**Homo sapiens Transmembrane protein 92 (TMEM92)**

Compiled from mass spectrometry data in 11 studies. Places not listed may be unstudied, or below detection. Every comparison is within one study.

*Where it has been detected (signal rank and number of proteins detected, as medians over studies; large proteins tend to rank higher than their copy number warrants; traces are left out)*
- colon organoids: #4800 of 7400 (1 study)

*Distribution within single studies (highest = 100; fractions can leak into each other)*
- fractions of MDA-MB-231 cells: small extracellular vesicles 100, blebbisomes 55, large extracellular vesicles 41, motile vesicles 40

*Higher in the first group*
- alpha variant SARS-CoV-2 (7 days) vs not infected — human Calu-3 lung adenocarcinoma cells — 1.4× (n=3)
- differentiated cells vs stem cells — differentiated epithelial cells of human colon organoids grown in vitro vs stem cells of human colon organoids grown in vitro — 3.4× (n=3)
- goblet cells vs stem cells — goblet cells of human colon organoids grown in vitro vs stem cells of human colon organoids grown in vitro — 3× (n=3)
- WEHI-092 (10 µM, 24 h) vs DMSO — human MDA-MB-231 breast cancer cells — 1.5× (n=5)
- WEHI-092 (24 h) vs DMSO — human MDA-MB-231 breast cancer cells — 1.5× (n=5)
- compound T (48 h) vs DMSO — human PC3 cells — 1.9× (n=3)

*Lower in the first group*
- influenza A virus infection (18 h) vs mock — human A549 cells — quantified only in mock (n=3)
- term vs second trimester gestation — extracellular vesicles isolated from human amniotic fluid — 5.3× (n=6)
- squamous cell carcinoma vs adenocarcinoma — early-stage non-small cell lung cancer tumours — 1.7× (n=32)
- large cell neuroendocrine carcinoma vs adenocarcinoma — early-stage non-small cell lung cancer tumours — 1.7× (n=10)
- IFN-γ (24 h) vs no IFN-γ, both with PTP4A1 siRNA — human NCI-H1944 lung adenocarcinoma cells — 1.4× (n=3)
- IFN-γ (48 h) vs no IFN-γ, both with PTP4A1 siRNA — human NCI-H1944 lung adenocarcinoma cells — 1.9× (n=3)

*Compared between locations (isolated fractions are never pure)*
- late vs early endosomes, infected without amphotericin B — Homo sapiens A549 cells — 1.7× lower (n=3)
- MoVes vs small EVs — extracellular vesicles from human MDA-MB-231 breast cancer cells — 2.3× lower (n=3)

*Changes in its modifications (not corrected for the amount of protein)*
- S102 phosphorylation (Q6UXU6): HBSS starvation (1 h) vs fed DMEM — human A549 cells — 3× lower (n=6)